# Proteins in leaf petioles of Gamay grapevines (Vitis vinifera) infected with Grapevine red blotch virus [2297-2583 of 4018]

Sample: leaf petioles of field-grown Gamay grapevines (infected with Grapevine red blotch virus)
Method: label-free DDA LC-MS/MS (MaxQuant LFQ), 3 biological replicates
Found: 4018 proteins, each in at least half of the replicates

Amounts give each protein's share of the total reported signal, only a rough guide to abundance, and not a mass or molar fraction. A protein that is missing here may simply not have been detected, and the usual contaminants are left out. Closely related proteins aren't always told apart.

| gene name | description | abundance (ppm) | detected in |
| --- | --- | --- | --- |
| VIT_19s0085g00500 | 2,4-dienoyl-CoA reductase [(3E)-enoyl-CoA-producing] | 24 | 3/3 |
| VIT_12s0142g00440 | HVA22-like protein | 24 | 3/3 |
| Oxc | 2-hydroxyacyl-CoA lyase | 24 | 3/3 |
| VIT_15s0046g01500 | Eukaryotic translation initiation factor 4C | 24 | 3/3 |
| VIT_09s0002g03450 | TauD/TfdA-like domain-containing protein | 24 | 3/3 |
| VIT_14s0066g01130 | UspA domain-containing protein | 24 | 3/3 |
| VITISV_013401 | Cucumisin-like | 24 | 3/3 |
| VIT_14s0128g00320 | Amidase domain-containing protein | 24 | 3/3 |
| VIT_15s0048g01170 | Subtilisin-like protease SBT1.1 | 24 | 3/3 |
| VIT_18s0001g06290 | 40S ribosomal protein S6 | 24 | 3/3 |
| VIT_11s0016g00610 | DUF7642 domain-containing protein | 24 | 3/3 |
| VIT_14s0128g00400 | Mitochondrial Rho GTPase | 24 | 3/3 |
| VIT_05s0062g01320 | Chitinase-like protein 2 | 24 | 3/3 |
| VIT_09s0002g03770 | Nuclear pore complex protein NUP35 | 23 | 3/3 |
| VIT_05s0029g01370 | UBA domain-containing protein | 23 | 3/3 |
| VIT_19s0014g01180 | Pathogen-related protein | 23 | 3/3 |
| VIT_01s0011g04800 | Nicotinate-nucleotide pyrophosphorylase [carboxylating] | 23 | 3/3 |
| Lip | Putative GDSL-motif lipase | 23 | 3/3 |
| GSVIVT00014605001 | Major facilitator superfamily (MFS) profile domain-containing protein | 23 | 3/3 |
| CHS | Chalcone synthase | 23 | 3/3 |
| rpl16 | Large ribosomal subunit protein uL16c | 23 | 3/3 |
| VIT_06s0009g01130 | Molybdopterin biosynthesis protein CNX1 | 23 | 3/3 |
| VIT_01s0011g05790 | Microtubule-associated protein 70-2 | 23 | 3/3 |
| VIT_10s0116g01040 | Stigma-specific STIG1-like protein 3 | 23 | 3/3 |
| VIT_18s0001g13920 | Methyltransferase type 11 domain-containing protein | 23 | 3/3 |
| VIT_01s0010g02770 | adenylate kinase | 23 | 3/3 |
| VITISV_006707 | Stromal 70 kDa heat shock-related protein, chloroplastic | 23 | 3/3 |
| VIT_05s0124g00020 | Isocitrate lyase | 23 | 3/3 |
| VIT_18s0001g11140 | Peptidase S9 prolyl oligopeptidase catalytic domain-containing protein | 23 | 3/3 |
| VIT_19s0014g01390 | phosphoenolpyruvate carboxylase | 23 | 3/3 |
| VIT_18s0166g00180 | Glycine-rich RNA-binding protein RZ1A | 23 | 3/3 |
| VIT_19s0014g01550 | MORF/ORRM1/DAG-like MORF domain-containing protein | 23 | 3/3 |
| VIT_01s0011g02930 | Aspartyl protease family protein 2 | 23 | 3/3 |
| VIT_18s0072g00860 | Uncharacterized protein | 23 | 3/3 |
| VIT_12s0059g01040 | DUF1068 domain-containing protein | 23 | 3/3 |
| VIT_19s0014g03130 | DUF3700 domain-containing protein | 23 | 3/3 |
| VIT_02s0025g04210 | UDP-glucose 4-epimerase | 23 | 3/3 |
| VIT_01s0150g00520 | 60S ribosomal protein L21-1 | 23 | 3/3 |
| VIT_18s0166g00300 | Histidinol dehydrogenase, chloroplastic | 23 | 3/3 |
| VITISV_026311 | RanBP2-type domain-containing protein | 23 | 3/3 |
| VIT_03s0038g02160 | Thaumatin-like protein 1 | 23 | 3/3 |
| VIT_04s0079g00800 | DJ-1/PfpI domain-containing protein | 23 | 3/3 |
| VIT_03s0091g00270 | TIP41-like protein | 23 | 3/3 |
| VIT_05s0094g01480 | 4-hydroxy-tetrahydrodipicolinate reductase | 23 | 3/3 |
| VITISV_004233 | DUF4408 domain-containing protein | 23 | 3/3 |
| VIT_08s0007g01590 | fructose-bisphosphatase | 23 | 2/3 |
| VIT_04s0023g00370 | C3H1-type domain-containing protein | 23 | 3/3 |
| VIT_02s0025g03530 | Glutamate--cysteine ligase, chloroplastic | 23 | 3/3 |
| VIT_04s0023g02750 | FG-GAP repeat-containing protein | 23 | 3/3 |
| VITISV_032101 | DEK-C domain-containing protein | 23 | 3/3 |
| VDE1 | Uncharacterized protein | 23 | 3/3 |
| VIT_09s0002g01690 | Uncharacterized protein | 23 | 3/3 |
| VIT_14s0006g01790 | Beta-glucosidase 44 | 23 | 3/3 |
| VIT_10s0003g02250 | Eukaryotic translation initiation factor 4E-1 | 23 | 3/3 |
| VIT_19s0090g00380 | Ubiquitin thioesterase OTU | 23 | 3/3 |
| VIT_05s0077g01270 | Acetate/butyrate--CoA ligase AAE7, peroxisomal | 23 | 3/3 |
| VITISV_002758 | Uncharacterized protein | 23 | 3/3 |
| VIT_18s0001g15550 | Carboxypeptidase | 22 | 3/3 |
| VIT_11s0016g04370 | t-SNARE coiled-coil homology domain-containing protein | 22 | 3/3 |
| VIT_12s0059g01130 | non-specific serine/threonine protein kinase | 22 | 3/3 |
| VIT_17s0000g00390 | Coiled-coil domain-containing protein SCD2 | 22 | 3/3 |
| VIT_06s0080g00560 | N-carbamoylputrescine amidase | 22 | 3/3 |
| VIT_11s0052g01600 | Glycosyltransferase | 22 | 3/3 |
| VIT_17s0053g00140 | dolichyl-diphosphooligosaccharide--protein glycotransferase | 22 | 3/3 |
| VIT_08s0007g03670 | GDSL esterase/lipase | 22 | 3/3 |
| VIT_13s0067g03850 | Uncharacterized protein | 22 | 3/3 |
| VIT_07s0005g00670 | DUF538 domain-containing protein | 22 | 3/3 |
| VIT_16s0050g00750 | Short-chain dehydrogenase TIC 32, chloroplastic | 22 | 3/3 |
| VIT_04s0008g04410 | Heat shock 70 kDa protein 17 | 22 | 3/3 |
| VIT_10s0003g00360 | Uncharacterized protein | 22 | 3/3 |
| VIT_05s0077g01940 | Acyl-CoA dehydrogenase IBR3 | 22 | 3/3 |
| VIT_14s0060g01620 | Single-stranded DNA-binding protein, mitochondrial | 22 | 3/3 |
| VIT_14s0066g00610 | Titin-like | 22 | 3/3 |
| VIT_19s0015g01110 | Vesicle transport protein | 22 | 3/3 |
| VIT_02s0154g00140 | beta-ketoacyl-[acyl-carrier-protein] synthase III | 22 | 3/3 |
| VIT_11s0016g04070 | FRIGIDA-like protein | 22 | 3/3 |
| VIT_12s0057g00880 | Transcription initiation factor TFIID subunit 15b | 22 | 3/3 |
| VIT_10s0003g04390 | ABC-type xenobiotic transporter | 22 | 3/3 |
| VIT_07s0104g00840 | non-specific serine/threonine protein kinase | 22 | 3/3 |
| VIT_18s0001g00090 | Uncharacterized protein | 22 | 3/3 |
| VIT_15s0024g01630 | glutathione transferase | 22 | 3/3 |
| VIT_15s0046g03720 | DUF7642 domain-containing protein | 22 | 3/3 |
| VIT_10s0071g00940 | Prolyl endopeptidase | 22 | 3/3 |
| VIT_02s0236g00030 | Bifunctional inhibitor/plant lipid transfer protein/seed storage helical domain-containing protein | 22 | 3/3 |
| VIT_12s0028g02660 | Acyl-coenzyme A oxidase | 22 | 3/3 |
| VIT_16s0039g02220 | Importin N-terminal domain-containing protein | 22 | 3/3 |
| VIT_07s0191g00060 | 40S ribosomal protein S6 | 22 | 3/3 |
| VIT_00s0357g00020 | 3-hydroxyacyl-[acyl-carrier-protein] dehydratase | 22 | 3/3 |
| VIT_19s0014g02870 | Glycoside hydrolase family 5 domain-containing protein | 22 | 3/3 |
| VIT_11s0118g00230 | Synaptotagmin-5 | 22 | 3/3 |
| VIT_05s0062g00840 | Ras-related protein RABA5e | 22 | 3/3 |
| VIT_04s0210g00200 | GRIP domain-containing protein | 22 | 3/3 |
| VIT_02s0236g00130 | non-specific serine/threonine protein kinase | 22 | 3/3 |
| VITISV_038875 | ADP-ribosylation factor | 22 | 3/3 |
| VIT_18s0001g09040 | LIM zinc-binding domain-containing protein | 21 | 3/3 |
| VIT_05s0020g04440 | Uncharacterized protein | 21 | 3/3 |
| VIT_08s0007g08760 | Thioredoxin reductase | 21 | 3/3 |
| VIT_07s0141g00930 | Cysteine-rich repeat secretory protein 55 | 21 | 3/3 |
| VIT_04s0044g00540 | Pre-mRNA-splicing factor ISY1-like | 21 | 3/3 |
| VIT_06s0004g03540 | Mitogen-activated protein kinase | 21 | 3/3 |
| VIT_12s0059g01030 | DUF7815 domain-containing protein | 21 | 3/3 |
| VIT_12s0055g00390 | COP9 signalosome complex subunit 8 | 21 | 3/3 |
| VIT_01s0010g03310 | Nucleoporin Nup54 alpha-helical domain-containing protein | 21 | 3/3 |
| VIT_13s0019g02780 | SHSP domain-containing protein | 21 | 3/3 |
| VIT_18s0001g02550 | Delta-aminolevulinic acid dehydratase | 21 | 3/3 |
| VIT_17s0000g01380 | Ubiquitin-like modifier-activating enzyme 5 | 21 | 3/3 |
| VIT_03s0063g00770 | Alpha/beta hydrolase fold-3 domain-containing protein | 21 | 3/3 |
| VIT_03s0063g00200 | PI-PLC X domain-containing protein | 21 | 3/3 |
| VIT_13s0106g00230 | Uncharacterized protein | 21 | 3/3 |
| VITISV_007099 | Protein FLX-like 3 | 21 | 3/3 |
| VIT_07s0104g00670 | BSD domain-containing protein | 21 | 3/3 |
| accD | Acetyl-coenzyme A carboxylase carboxyl transferase subunit beta, chloroplastic | 21 | 3/3 |
| VIT_18s0001g14670 | Rac-like GTP-binding protein RHO1 | 21 | 3/3 |
| VIT_12s0035g01830 | Survival of motor neuron-related-splicing factor 30 | 21 | 3/3 |
| VIT_12s0028g02000 | Phospholipase A1 | 21 | 3/3 |
| VIT_10s0003g00370 | GB1/RHD3-type G domain-containing protein | 21 | 3/3 |
| VIT_02s0025g01750 | Cellulose synthase-like protein G3 | 21 | 3/3 |
| VIT_01s0011g02090 | 60S ribosomal protein L44 | 21 | 3/3 |
| VITISV_007599 | Ribokinase | 21 | 3/3 |
| VIT_02s0012g01380 | Uncharacterized protein | 21 | 3/3 |
| VIT_18s0001g02420 | Aspartic proteinase Asp1 | 21 | 3/3 |
| VIT_14s0171g00190 | Protoporphyrinogen oxidase | 21 | 3/3 |
| VIT_19s0015g01950 | COP9 signalosome complex subunit 6 | 21 | 3/3 |
| VIT_15s0045g00380 | Non-specific phospholipase C3 | 21 | 3/3 |
| VIT_15s0048g01300 | Hexosyltransferase | 21 | 3/3 |
| VIT_18s0001g00820 | Thioredoxin domain-containing protein | 21 | 3/3 |
| VIT_03s0038g02090 | Phosphatidylinositol-specific phospholipase C X domain-containing protein | 21 | 3/3 |
| VITISV_018734 | Uncharacterized protein | 21 | 3/3 |
| VITISV_026572 | G3BP-like protein | 21 | 3/3 |
| VIT_03s0038g03610 | Coiled-coil domain-containing protein | 21 | 3/3 |
| VIT_12s0028g00630 | persulfide dioxygenase | 21 | 3/3 |
| Q6YH15 | 3-phosphoshikimate 1-carboxyvinyltransferase | 21 | 3/3 |
| VIT_06s0009g00900 | Uncharacterized protein | 21 | 3/3 |
| VIT_01s0010g02280 | Protein HHL1, chloroplastic | 21 | 3/3 |
| VIT_10s0071g01010 | Armadillo-like repeats domain-containing protein | 21 | 3/3 |
| VIT_19s0090g01130 | EH domain-containing protein 1 | 20 | 3/3 |
| VIT_18s0001g03880 | EF-hand domain-containing protein | 20 | 3/3 |
| VIT_04s0023g01400 | Protein phosphatase | 20 | 3/3 |
| VITISV_010307 | (S)-ureidoglycine aminohydrolase | 20 | 3/3 |
| VIT_04s0008g03320 | RCC1-like domain-containing protein | 20 | 3/3 |
| VIT_05s0020g05060 | Cellulose synthase-like protein G2 | 20 | 3/3 |
| VIT_10s0003g02660 | Ribosome maturation factor RimM | 20 | 3/3 |
| VIT_15s0048g00520 | Gnk2-homologous domain-containing protein | 20 | 3/3 |
| VIT_04s0044g00110 | HMG box domain-containing protein | 20 | 3/3 |
| VIT_03s0038g04370 | histidinol-phosphatase | 20 | 3/3 |
| VITISV_042373 | Late embryogenesis abundant protein LEA-2 subgroup domain-containing protein | 20 | 3/3 |
| VIT_08s0040g02540 | diaminopimelate epimerase | 20 | 3/3 |
| VIT_19s0135g00100 | 60S ribosomal protein L18a | 20 | 3/3 |
| VIT_16s0022g00830 | 21 kDa protein | 20 | 3/3 |
| VITISV_011414 | Tubulin-specific chaperone A | 20 | 3/3 |
| VIT_06s0004g03140 | Isovaleryl-CoA dehydrogenase, mitochondrial | 20 | 3/3 |
| VIT_01s0011g04600 | Sulfhydryl oxidase | 20 | 3/3 |
| VIT_11s0103g00630 | Fiber protein Fb15 | 20 | 3/3 |
| VIT_09s0002g02630 | Peptidase M20 dimerisation domain-containing protein | 20 | 3/3 |
| VIT_05s0051g00700 | Glycine-rich cell wall structural protein 1 | 20 | 3/3 |
| VIT_04s0008g01340 | Uncharacterized protein | 20 | 3/3 |
| VIT_02s0025g04710 | PGR5-like protein 1A, chloroplastic | 20 | 3/3 |
| VITISV_016799 | Neprosin PEP catalytic domain-containing protein | 20 | 3/3 |
| VIT_06s0004g03490 | Transcription factor CBF/NF-Y/archaeal histone domain-containing protein | 20 | 3/3 |
| VIT_01s0127g00390 | endo-polygalacturonase | 20 | 3/3 |
| VIT_05s0051g00830 | dihydroxy-acid dehydratase | 20 | 3/3 |
| VIT_17s0000g06010 | Transmembrane protein | 20 | 3/3 |
| VIT_13s0106g00790 | Diphosphomevalonate decarboxylase | 20 | 3/3 |
| VIT_01s0011g03380 | Dihydrolipoamide acetyltransferase component of pyruvate dehydrogenase complex | 20 | 3/3 |
| VIT_13s0084g00610 | NADH dehydrogenase [ubiquinone] 1 alpha subcomplex subunit 6 | 20 | 3/3 |
| VIT_12s0035g00760 | ATP phosphoribosyltransferase | 20 | 3/3 |
| VITISV_008535 | Nudix hydrolase domain-containing protein | 20 | 3/3 |
| VIT_15s0046g03400 | Uncharacterized protein | 20 | 3/3 |
| THI1-2 | Thiamine thiazole synthase 2, chloroplastic | 20 | 3/3 |
| VIT_13s0067g01970 | Laccase | 20 | 3/3 |
| VIT_07s0031g01480 | Protein heat intolerant 4 | 20 | 3/3 |
| VIT_12s0035g01950 | 2-C-methyl-D-erythritol 4-phosphate cytidylyltransferase, chloroplastic | 20 | 3/3 |
| VIT_14s0083g00070 | Thylakoid membrane protein slr0575 | 20 | 3/3 |
| VIT_00s2249g00010 | GLABRA2 expression modulator | 20 | 3/3 |
| VIT_08s0105g00440 | SelT-like protein | 20 | 3/3 |
| VIT_02s0025g02520 | Protein HLB1 | 20 | 3/3 |
| VIT_11s0016g05270 | BSD2 cysteine rich domain-containing protein | 20 | 3/3 |
| VIT_10s0071g00990 | Mitochondrial intermembrane space import and assembly protein 40 homolog | 20 | 3/3 |
| VIT_11s0016g02450 | serine O-acetyltransferase | 20 | 3/3 |
| VITISV_003913 | H/ACA ribonucleoprotein complex subunit | 20 | 3/3 |
| VIT_05s0102g01180 | hydroxyacylglutathione hydrolase | 20 | 3/3 |
| VIT_18s0089g01210 | (S)-ureidoglycine aminohydrolase cupin domain-containing protein | 20 | 3/3 |
| VIT_18s0001g09910 | beta-aspartyl-peptidase | 20 | 3/3 |
| VIT_10s0116g01850 | Uncharacterized protein | 20 | 3/3 |
| VIT_06s0061g00640 | Salutaridine reductase | 20 | 3/3 |
| VIT_14s0060g00330 | Aspartic proteinase A1 | 20 | 3/3 |
| VIT_16s0100g00370 | valine--tRNA ligase | 20 | 3/3 |
| VIT_00s0586g00020 | Trafficking protein particle complex subunit 13 | 20 | 3/3 |
| VIT_01s0011g05630 | UBC core domain-containing protein | 20 | 3/3 |
| VIT_19s0090g00900 | DOMON domain-containing protein | 20 | 3/3 |
| VITISV_018795 | Mitochondrial pyruvate carrier | 20 | 3/3 |
| VIT_08s0007g03040 | Fe2OG dioxygenase domain-containing protein | 20 | 3/3 |
| VIT_17s0000g00870 | D-cysteine desulfhydrase | 20 | 3/3 |
| VIT_13s0084g00620 | Peptidyl-prolyl cis-trans isomerase | 20 | 3/3 |
| VIT_16s0098g01130 | DUF7725 domain-containing protein | 20 | 3/3 |
| VIT_18s0001g10590 | Protein TIC 22, chloroplastic | 20 | 3/3 |
| VIT_16s0039g00370 | Coiled-coil domain-containing protein 12 | 19 | 3/3 |
| VIT_08s0040g00520 | Uncharacterized protein | 19 | 3/3 |
| VITISV_028215 | Uncharacterized protein | 19 | 3/3 |
| VIT_12s0059g00610 | NEDD8-activating enzyme E1 regulatory subunit | 19 | 3/3 |
| VIT_12s0028g02440 | Uncharacterized protein | 19 | 3/3 |
| VIT_17s0053g00680 | Protein argonaute 1 | 19 | 3/3 |
| VIT_05s0062g01080 | Eukaryotic translation initiation factor 3 subunit H | 19 | 3/3 |
| VIT_09s0018g01400 | Ubiquitin receptor RAD23 | 19 | 3/3 |
| VIT_04s0008g05810 | NADP-dependent glyceraldehyde-3-phosphate dehydrogenase | 19 | 3/3 |
| VIT_04s0008g03720 | TOM1-like protein 9 | 19 | 3/3 |
| VIT_00s0225g00050 | Protein DETOXIFICATION | 19 | 3/3 |
| VITISV_033223 | Stress-related protein | 19 | 3/3 |
| VIT_02s0154g00090 | Beta-fructofuranosidase | 19 | 3/3 |
| VIT_07s0031g01630 | RIN4 pathogenic type III effector avirulence factor Avr cleavage site domain-containing protein | 19 | 3/3 |
| VITISV_015453 | RuvB-like helicase | 19 | 3/3 |
| VIT_04s0008g06230 | Ubiquitin-like domain-containing protein | 19 | 3/3 |
| VIT_12s0028g02540 | X8 domain-containing protein | 19 | 3/3 |
| VIT_19s0014g01260 | Multiprotein-bridging factor 1a | 19 | 3/3 |
| VIT_18s0001g00050 | Dolichol-phosphate mannosyltransferase subunit 1 | 19 | 3/3 |
| VIT_02s0033g00870 | Bifunctional nitrilase/nitrile hydratase NIT4B | 19 | 3/3 |
| VITISV_017316 | ATP citrate synthase | 19 | 3/3 |
| VIT_09s0002g02100 | RNA helicase | 19 | 3/3 |
| VIT_17s0000g03870 | Phosphatase PP2A regulatory subunit A/Splicing factor 3B subunit 1-like HEAT repeat domain-containing protein | 19 | 3/3 |
| VITISV_031886 | Uncharacterized protein | 19 | 3/3 |
| VIT_17s0000g06280 | Geranylgeranyl diphosphate reductase, chloroplastic | 19 | 3/3 |
| VIT_17s0119g00050 | Ubiquitin | 19 | 3/3 |
| VIT_06s0004g02320 | PTM/DIR17-like Tudor domain-containing protein | 19 | 3/3 |
| VIT_10s0003g00620 | GDSL esterase/lipase | 19 | 3/3 |
| VIT_01s0011g01420 | UDP-N-acetylglucosamine diphosphorylase 1 | 19 | 3/3 |
| K9K3P2 | Phosphotransferase | 19 | 3/3 |
| VIT_01s0150g00620 | Gut esterase 1 | 19 | 3/3 |
| VIT_06s0009g00260 | Serine/threonine-protein phosphatase | 19 | 3/3 |
| VIT_05s0124g00390 | Pyruvate carboxyltransferase domain-containing protein | 19 | 3/3 |
| VIT_02s0025g02000 | 30S ribosomal protein S6 alpha, chloroplastic | 18 | 3/3 |
| VIT_14s0060g01200 | Uncharacterized protein | 18 | 3/3 |
| F3'5'H | Flavonoid-3,5-hydroxylase | 18 | 3/3 |
| VGT1 | Major facilitator superfamily (MFS) profile domain-containing protein | 18 | 3/3 |
| VIT_14s0083g01100 | UDP-arabinopyranose mutase | 18 | 3/3 |
| VIT_05s0049g00470 | Electron transfer flavoprotein subunit beta | 18 | 3/3 |
| ndhK | NAD(P)H-quinone oxidoreductase subunit K, chloroplastic | 18 | 3/3 |
| VIT_10s0003g02780 | Methyltransferase type 11 domain-containing protein | 18 | 3/3 |
| VIT_18s0001g05770 | Protein phosphatase methylesterase 1 | 18 | 3/3 |
| VIT_12s0059g01930 | Secretory carrier-associated membrane protein | 18 | 3/3 |
| VIT_12s0034g01080 | 3-isopropylmalate dehydrogenase | 18 | 3/3 |
| VIT_07s0005g03380 | Tim44-like domain-containing protein | 18 | 3/3 |
| VITISV_021069 | DUF1421 domain-containing protein | 18 | 3/3 |
| VIT_00s0510g00010 | UspA domain-containing protein | 18 | 3/3 |
| VIT_18s0089g00010 | Leucine-rich repeat-containing N-terminal plant-type domain-containing protein | 18 | 2/3 |
| VITISV_018915 | Succinate dehydrogenase assembly factor 4, mitochondrial | 18 | 3/3 |
| VIT_02s0154g00610 | Peroxisome biogenesis protein 19-2 | 18 | 3/3 |
| VITISV_042367 | Peptide-methionine (R)-S-oxide reductase | 18 | 3/3 |
| VIT_05s0020g01500 | Heat shock factor-binding protein 1 | 18 | 3/3 |
| VIT_05s0062g00220 | Protein TIC 22-like, chloroplastic | 18 | 3/3 |
| VIT_03s0038g00880 | Amidophosphoribosyltransferase | 18 | 3/3 |
| VIT_07s0141g00730 | H15 domain-containing protein | 18 | 3/3 |
| VIT_07s0031g01540 | 4-alpha-glucanotransferase | 18 | 3/3 |
| VIT_04s0044g01620 | RING-type domain-containing protein | 18 | 3/3 |
| VIT_09s0002g02120 | Beta-galactosidase | 18 | 3/3 |
| VIT_05s0094g00420 | peptidylprolyl isomerase | 18 | 3/3 |
| VIT_11s0016g00330 | Pectinesterase | 18 | 2/3 |
| VIT_07s0005g00460 | Complex 1 LYR protein domain-containing protein | 18 | 3/3 |
| VITISV_031633 | Ycf54-like protein | 18 | 3/3 |
| VIT_17s0000g00460 | V-type proton ATPase subunit C | 18 | 3/3 |
| VIT_18s0041g01280 | adenylate kinase | 18 | 3/3 |
| VIT_05s0029g00010 | DUF7794 domain-containing protein | 18 | 3/3 |
| VIT_12s0059g01050 | Uncharacterized protein | 18 | 3/3 |
| VITISV_034608 | UBC core domain-containing protein | 18 | 3/3 |
| VITISV_035626 | EKC/KEOPS complex subunit Tprkb | 18 | 2/3 |
| VIT_01s0011g04050 | Cytidyltransferase-like domain-containing protein | 18 | 3/3 |
| VITISV_021022 | Uncharacterized protein | 18 | 3/3 |
| VIT_07s0005g01250 | Transmembrane protein 205 | 18 | 3/3 |
| VIT_01s0137g00180 | Very-long-chain 3-oxoacyl-CoA reductase 1 | 18 | 3/3 |
| VIT_06s0004g04020 | 60S ribosomal protein L35 | 18 | 3/3 |
| F3H2 | Flavanone 3-hydroxylase 2 | 18 | 3/3 |
| VITISV_030600 | TPX2 C-terminal domain-containing protein | 18 | 3/3 |
| VITISV_018664 | Lysosomal Pro-X carboxypeptidase | 18 | 3/3 |
| VIT_10s0003g03400 | Uncharacterized protein | 18 | 3/3 |
| VIT_08s0105g00490 | Glutaredoxin domain-containing protein | 18 | 3/3 |
| VIT_15s0048g02690 | L-gulonolactone oxidase | 18 | 3/3 |
| VIT_05s0020g00950 | Aspartic proteinase | 18 | 3/3 |
| VIT_03s0063g01150 | Fe2OG dioxygenase domain-containing protein | 18 | 3/3 |
| VIT_10s0003g00250 | Alpha-1,4 glucan phosphorylase | 18 | 3/3 |
| VIT_05s0049g00980 | ADF-H domain-containing protein | 18 | 3/3 |
| VIT_07s0005g00490 | UDP-glucuronate decarboxylase | 18 | 3/3 |
| VIT_07s0031g00210 | Polyadenylate-binding protein | 18 | 3/3 |
| VIT_10s0042g01220 | protein-synthesizing GTPase | 18 | 3/3 |
| VIT_09s0018g01180 | Uncharacterized protein | 18 | 3/3 |
| VITISV_022648 | OCRE domain-containing protein | 18 | 3/3 |
| VITISV_044129 | Aldehyde dehydrogenase | 18 | 3/3 |
| rps4 | Small ribosomal subunit protein uS4c | 18 | 3/3 |
| VIT_04s0159g00040 | Glutathione S-transferase 3, mitochondrial | 18 | 3/3 |